Caenorhabditis elegans ugt-45, UDP-GlucuronosylTransferase

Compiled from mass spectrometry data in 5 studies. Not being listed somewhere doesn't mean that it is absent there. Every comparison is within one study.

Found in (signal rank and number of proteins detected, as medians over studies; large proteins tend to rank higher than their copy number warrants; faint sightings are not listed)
  young adult	#2500 of 4900 (1 study)
  whole animal	#3200 of 5500 (2 studies, 3100 to 3200)

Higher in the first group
  ufd-3 mutant vs wild type, in whole Caenorhabditis elegans worms: 1.7-fold (n=3)

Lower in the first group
  UV-B (60 mJ/cm2, 6 h) vs mock treatment, in whole L1 larvae of Caenorhabditis elegans lin-52(n771) mutants: 1.9-fold (n=5)
  added Sip1 vs no added chaperone, in soluble fraction of lysate from non-synchronized hsp-17 deletion Caenorhabditis elegans heated at 37 °C: quantified only in lysate alone (n=4)